**Dmel\CG8043, GH14121p, Drosophila melanogaster**

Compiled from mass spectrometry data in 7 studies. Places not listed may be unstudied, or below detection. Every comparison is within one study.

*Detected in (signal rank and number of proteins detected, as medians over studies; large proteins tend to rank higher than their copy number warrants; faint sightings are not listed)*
testis; rank 260 of 5700 (1 study)
S2R+ cells; rank 1300 of 4200 (1 study)
flight muscle; rank 1100 of 2200 (1 study)
prepupa; rank 4200 of 6900 (1 study)

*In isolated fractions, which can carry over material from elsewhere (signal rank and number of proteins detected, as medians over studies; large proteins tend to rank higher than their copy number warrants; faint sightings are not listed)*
Kc167 cells, nucleus; rank 780 of 3600 (1 study)

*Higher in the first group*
dissected guts of adult male Drosophila melanogaster; P. entomophila infection (16 h) vs uninfected: 1.5-fold (n=5)

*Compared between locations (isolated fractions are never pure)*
Drosophila melanogaster; jump muscle vs flight muscle: 6.2-fold lower (n=2)